# Rattus norvegicus Matn4 (Matrilin 4) [D3ZMS3]

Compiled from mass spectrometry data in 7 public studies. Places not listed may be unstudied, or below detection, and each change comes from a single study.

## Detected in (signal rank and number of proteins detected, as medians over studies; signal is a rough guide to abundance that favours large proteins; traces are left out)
hippocampus | no. 2500 of 6800 (4 studies, 2200 to 4800)
spinal cord | no. 3100 of 6700 (2 studies, 3000 to 3200)
frontal cortex | no. 2800 of 4800 (1 study)